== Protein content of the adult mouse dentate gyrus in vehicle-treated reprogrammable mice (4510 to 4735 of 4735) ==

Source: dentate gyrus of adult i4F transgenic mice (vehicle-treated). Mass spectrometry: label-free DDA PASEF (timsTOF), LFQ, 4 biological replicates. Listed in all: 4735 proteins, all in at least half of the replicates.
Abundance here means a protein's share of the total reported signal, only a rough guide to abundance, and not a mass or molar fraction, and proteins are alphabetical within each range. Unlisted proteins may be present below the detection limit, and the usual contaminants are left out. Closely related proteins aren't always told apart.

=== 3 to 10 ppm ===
Abtb2, Ankyrin repeat and BTB/POZ domain-containing protein 2
Iap, IgE-binding protein
Nup62, Nuclear pore glycoprotein p62
Slc11a2, Natural resistance-associated macrophage protein 2
Sptlc1, Serine palmitoyltransferase 1

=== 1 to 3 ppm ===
Abcc4, ATP-binding cassette sub-family C member 4
Abhd14b, Putative protein-lysine deacylase ABHD14B
Adcy6, Adenylate cyclase type 6
Adgra1, Adhesion G protein-coupled receptor A1
Aldh1l2, Mitochondrial 10-formyltetrahydrofolate dehydrogenase
Aldh3b1/Aldh3b2/Aldh3b3, Aldehyde dehydrogenase family 3 member B1
Amot, Angiomotin
Ankrd50, Ankyrin repeat domain 50
Ano10, Anoctamin-10
Ano3, Anoctamin-3
Ap5z1, AP-5 complex subunit zeta-1
Arap1, Arf-GAP with Rho-GAP domain, ANK repeat and PH domain-containing protein 1
B4galnt1, Beta-1,4 N-acetylgalactosaminyltransferase 1
Bclaf1, Bcl-2-associated transcription factor 1
Bicd1, Protein bicaudal D homolog 1
Bltp2, Bridge-like lipid transfer protein family member 2
Bltp3a, Bridge-like lipid transfer protein family member 3A
Bnip3, BCL2/adenovirus E1B 19 kDa protein-interacting protein 3
Bpgm, Bisphosphoglycerate mutase
C1ql2, Complement C1q-like protein 2
Ca7, Carbonic anhydrase 7
Ccnh, Cyclin-H
Ccser2, Serine-rich coiled-coil domain-containing protein 2
Cd14, Monocyte differentiation antigen CD14
Cdk5rap3, CDK5 regulatory subunit-associated protein 3
Ciao1, Probable cytosolic iron-sulfur protein assembly protein CIAO1
Ciao3, Cytosolic iron-sulfur assembly component 3
Cic, Protein capicua homolog
Clmp, CXADR-like membrane protein
Cntn3, Contactin-3
Cradd, Death domain-containing protein CRADD
Ctr9, RNA polymerase-associated protein CTR9 homolog
Cux1, Homeobox protein cut-like 1
Dapk3, Death-associated protein kinase 3
Dcaf1, DDB1- and CUL4-associated factor 1
Ddhd2, Triacylglycerol hydrolase DDHD2
Ddr1, Epithelial discoidin domain-containing receptor 1
Ddx20, Probable ATP-dependent RNA helicase DDX20
Des, Desmin
Dnaja4, DnaJ homolog subfamily A member 4
Dnph1, 5-hydroxymethyl-dUMP N-hydrolase
Elapor2, Endosome/lysosome-associated apoptosis and autophagy regulator family member 2
Elavl2, ELAV-like protein 2
Epha10, Ephrin type-A receptor 10
Evl, Ena/VASP-like protein
Exosc5, Exosome complex component RRP46
Fat1, FAT atypical cadherin 1
Fbln1, Fibulin-1
Flrt1, Leucine-rich repeat transmembrane protein FLRT1
Fmo1, Flavin-containing monooxygenase 1
Fryl, FRY like transcription coactivator
Gabra3, Gamma-aminobutyric acid receptor subunit alpha-3
Gabra5, Gamma-aminobutyric acid receptor subunit alpha-5
Gfus, GDP-L-fucose synthase
Glmn, Glomulin
Glt1d1, Glycosyltransferase 1 domain-containing protein 1
Gnpat, Dihydroxyacetone phosphate acyltransferase
Golph3, Golgi phosphoprotein 3
Gprin3, G protein-regulated inducer of neurite outgrowth 3
Grk3, G protein-coupled receptor kinase 3
Hdac3, Histone deacetylase 3
Herc1, HECT-type E3 ubiquitin transferase
Hspb8, Heat shock protein beta-8
Ints14, Integrator complex subunit 14
Ints9, Integrator complex subunit 9
Itih1, Inter-alpha-trypsin inhibitor heavy chain H1
Itpkb, Kinase
Ivns1abp, Influenza virus NS1A-binding protein homolog
Jcad, Junctional cadherin 5-associated protein
Jun, Transcription factor Jun
Kctd2, BTB/POZ domain-containing protein KCTD2
Ldb3, LIM domain-binding protein 3
Lgals9, Galectin-9
Lonrf2, LON peptidase N-terminal domain and ring finger 2
Lrrc58, Leucine-rich repeat-containing protein 58
Lrrc75a, Leucine-rich repeat-containing protein 75A
Lrrfip1, Leucine-rich repeat flightless-interacting protein 1
Mad1l1, Mitotic spindle assembly checkpoint protein MAD1
Map2k7, Dual specificity mitogen-activated protein kinase kinase 7
Map4k5, Mitogen-activated protein kinase kinase kinase kinase 5
Mapk4, Mitogen-activated protein kinase 4
Mcam, Cell surface glycoprotein MUC18
Mdga1, MAM domain-containing glycosylphosphatidylinositol anchor protein 1
Mdga2, MAM domain-containing glycosylphosphatidylinositol anchor protein 2
Mertk, Tyrosine-protein kinase Mer
Mon1a, Vacuolar fusion protein MON1 homolog A
Msh3, DNA mismatch repair protein Msh3
Mul1, Mitochondrial ubiquitin ligase activator of NFKB 1
Myo1b, Unconventional myosin-Ib
Nab2, NGFI-A-binding protein 2
Nf2, Merlin
Nfx1, Transcriptional repressor NF-X1
Nfxl1, Nuclear transcription factor, X-box binding-like 1
Nhsl1, NHS-like protein 1
Npl, N-acetylneuraminate lyase
Nub1, NEDD8 ultimate buster 1
Nup85, Nuclear pore complex protein Nup85
P2rx7, P2X purinoceptor 7
Paxip1, PAX-interacting protein 1
Pcdh10, Protocadherin 10
Pex1, Peroxisomal ATPase PEX1
Pex19, Peroxisomal biogenesis factor 19
Pf4, Platelet factor 4
Phf20l1, PHD finger protein 20-like protein 1
Pigg, Phosphatidylinositol glycan anchor biosynthesis, class G
Pih1d1, PIH1 domain-containing protein 1
Pik3cb, Phosphatidylinositol 4,5-bisphosphate 3-kinase catalytic subunit beta isoform
Pitpnm3, Membrane-associated phosphatidylinositol transfer protein 3
Plxna3, Plexin-A3
Polr2f, DNA-directed RNA polymerases I, II, and III subunit RPABC2
Ppwd1, Peptidylprolyl isomerase domain and WD repeat-containing protein 1
Prkab1, 5'-AMP-activated protein kinase subunit beta-1
Prkra, Interferon-inducible double-stranded RNA-dependent protein kinase activator A
Psen1/Psen2, Presenilin-1
Purg, Purine-rich element-binding protein gamma
Pyurf, Protein preY, mitochondrial
Rbbp7, Histone-binding protein RBBP7
Riox1, Ribosomal oxygenase 1
Rnf130, E3 ubiquitin-protein ligase RNF130
Rngtt, mRNA-capping enzyme
Rpap3, RNA polymerase II-associated protein 3
Rrm2b, Ribonucleoside-diphosphate reductase subunit M2 B
Rrp12, RRP12-like protein
Ryr3, Ryanodine receptor 3
Saraf, Store-operated calcium entry-associated regulatory factor
Sin3a, Paired amphipathic helix protein Sin3a
Slain2, SLAIN motif-containing protein 2
Slc25a24, Mitochondrial adenyl nucleotide antiporter SLC25A24
Slc27a3, Long-chain fatty acid transport protein 3
Slc6a8, Sodium- and chloride-dependent creatine transporter 1
Slc8a3, Sodium/calcium exchanger 3
Smarca4, SWI/SNF-related matrix-associated actin-dependent regulator of chromatin subfamily A member 4
Smarcal1, SWI/SNF-related matrix-associated actin-dependent regulator of chromatin subfamily A-like protein 1
Sp4, Trans-acting transcription factor 4
Spry3, Protein sprouty homolog 3
Ssr1, Translocon-associated protein subunit alpha
Ssrp1, FACT complex subunit SSRP1
St6galnac5, Alpha-N-acetylgalactosaminide alpha-2,6-sialyltransferase 5
Stk11ip, Serine/threonine-protein kinase 11-interacting protein
Ston2, Stonin-2
Tap1, Antigen peptide transporter 1
Tapbp, Tapasin
Tax1bp3, Tax1-binding protein 3
Tbc1d23, TBC1 domain family member 23
Tbc1d7, TBC1 domain family member 7
Tcf20, Transcription factor 20
Telo2, Telomere length regulation protein TEL2 homolog
Tmem14c, Transmembrane protein 14C
Tmem151a, Transmembrane protein 151A
Tmem163, Transmembrane protein 163
Tmem263, Transmembrane protein 263
Tmem62, Transmembrane protein 62
Tnfaip8l2, Tumor necrosis factor alpha-induced protein 8-like protein 2
Trim56, E3 ubiquitin-protein ligase TRIM56
Trmt1l, tRNA (guanine(27)-N(2))-dimethyltransferase
Tspan9, Tetraspanin-9
Txndc12, Thioredoxin domain-containing protein 12
Ube2h, Ubiquitin-conjugating enzyme E2 H
Ube2q1, Ubiquitin-conjugating enzyme E2 Q1
Ubxn2b, UBX domain-containing protein 2B
Uck2, Uridine-cytidine kinase 2
Unc119b, Protein unc-119 homolog B
Uri1, Unconventional prefoldin RPB5 interactor
Usp35, Ubiquitin carboxyl-terminal hydrolase
Vps26c, Vacuolar protein sorting-associated protein 26C
Wasl, Actin nucleation-promoting factor WASL
Xpo5, Exportin-5
Ythdc2, 3'-5' RNA helicase YTHDC2
Zhx3, Zinc fingers and homeoboxes protein 3
Zmat4, Zinc finger matrin-type protein 4

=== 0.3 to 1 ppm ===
Arhgap20, Rho GTPase-activating protein 20
Arih2, E3 ubiquitin-protein ligase ARIH2
Armt1, Damage-control phosphatase ARMT1
Atp2a3, Sarcoplasmic/endoplasmic reticulum calcium ATPase 3
Bid, BH3-interacting domain death agonist
Camk2n2, Calcium/calmodulin-dependent protein kinase II inhibitor 2
Cd38, ADP-ribosyl cyclase/cyclic ADP-ribose hydrolase 1
Cdr2l, Cerebellar degeneration-related protein 2-like
Dennd4c, DENN domain-containing protein 4C
Dennd6b, Protein DENND6B
Dnal1, Dynein axonemal light chain 1
Echdc3, Enoyl-CoA hydratase domain-containing protein 3, mitochondrial
Enc1, Ectoderm-neural cortex protein 1
Fastkd5, FAST kinase domain-containing protein 5, mitochondrial
Ferry3, FERRY endosomal RAB5 effector complex subunit 3
Fibcd1, Fibrinogen C domain-containing protein 1
Gtf3c1, General transcription factor 3C polypeptide 1
Hspg2, Basement membrane-specific heparan sulfate proteoglycan core protein
Irgm1, Immunity-related GTPase family M protein 1
Mecp2, Methyl-CpG-binding protein 2
Myo5b, Unconventional myosin-Vb
Myo9a, Unconventional myosin-IXa
Pir, Pirin
Plrg1, Pleiotropic regulator 1
Prp4k, Serine/threonine-protein kinase PRP4 homolog
Rasgrp1, RAS guanyl-releasing protein 1
Rmc1, Regulator of MON1-CCZ1 complex
S100a16, Protein S100-A16
Scap, Sterol regulatory element-binding protein cleavage-activating protein
Serpine2, Glia-derived nexin
Sh3bp4, SH3 domain-binding protein 4
Stk4, Serine/threonine-protein kinase 4
Stn1, CST complex subunit STN1
Syt6, Synaptotagmin-6
Terf2ip, Telomeric repeat-binding factor 2-interacting protein 1
Tlk2, Serine/threonine-protein kinase tousled-like 2
Tnpo1, Transportin-1
Tprn, Taperin
Upf2, Regulator of nonsense transcripts 2
Yrdc, Threonylcarbamoyl-AMP synthase
Zfyve9, Zinc finger FYVE domain-containing protein

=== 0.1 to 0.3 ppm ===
Cep68, Centrosomal protein of 68 kDa
Ftsj1, tRNA (cytidine(32)/guanosine(34)-2'-O)-methyltransferase
H2-D1/H2-L, H-2 class I histocompatibility antigen, D-B alpha chain
Ppp2r2b, Serine/threonine-protein phosphatase 2A 55 kDa regulatory subunit B beta isoform
Srsf4/Srsf6, Serine/arginine-rich splicing factor 4
Sugp2, SURP and G-patch domain-containing protein 2
Tbc1d19, TBC1 domain family, member 19
Tdrd3, Tudor domain-containing protein 3
Ube2g2, Ubiquitin-conjugating enzyme E2 G2

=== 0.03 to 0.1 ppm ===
C3, Complement C3